**gta-1 Probable 4-aminobutyrate aminotransferase, mitochondrial, Caenorhabditis elegans**

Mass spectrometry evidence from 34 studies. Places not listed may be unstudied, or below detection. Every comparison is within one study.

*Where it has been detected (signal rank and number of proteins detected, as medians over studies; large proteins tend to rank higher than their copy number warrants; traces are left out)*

- dauer larva | #100 of 3100 (1 study)
- whole body | #150 of 4700 (11 studies, middle half 110 to 200)
- whole animal | #180 of 4700 (4 studies, 46 to 300)
- larva | #190 of 3300 (1 study)
- whole organism | #220 of 4100 (6 studies, 120 to 320)
- L4 larva | #220 of 3800 (2 studies, 180 to 260)
- gravid adult | #220 of 3400 (1 study)
- intestine | #200 of 2100 (1 study)
- young adult | #240 of 3000 (4 studies, 130 to 2100)
- adult worm | #350 of 2100 (1 study)
- whole body (Caenorhabditis elegans with Salmonella enterica) | #140 of 320 (1 study)
- gonad | #910 of 2500 (1 study)
- whole worm | #950 of 1400 (1 study)

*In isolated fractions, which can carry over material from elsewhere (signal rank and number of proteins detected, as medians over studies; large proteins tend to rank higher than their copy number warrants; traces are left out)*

- whole-animal lysate, soluble fraction | #84 of 4000 (1 study)
- whole-animal lysate, insoluble fraction | #130 of 2700 (1 study)
- whole animal, insoluble fraction | #200 of 3900 (1 study)
- larva, soluble fraction | #180 of 790 (1 study)
- whole animal, polysomes | #500 of 2900 (1 study)
- L4 larva, mitochondria | #780 of 5900 (1 study)

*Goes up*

- adult day 5 vs adult day 1 — single whole adult Caenorhabditis elegans worms — 1.9× (n=11)

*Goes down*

- adult day 10 vs adult day 5 — single whole adult Caenorhabditis elegans worms — 1.5× (n=10)
- day 6 vs day 0, wild type — insoluble protein aggregates from Caenorhabditis elegans — 1.6× (n=3)
- day 15 vs day 1 of adulthood, wild type — whole adult C. elegans worms — 1.8× (n=4)

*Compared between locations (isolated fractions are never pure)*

- gonad vs intestine, single-worm tissue — Caenorhabditis elegans — 13× lower (n=6)
- gonad vs intestine, tissue pooled from five worms — Caenorhabditis elegans — 31× lower (n=4)
- gonad vs intestine — Caenorhabditis elegans — 39× lower (n=3)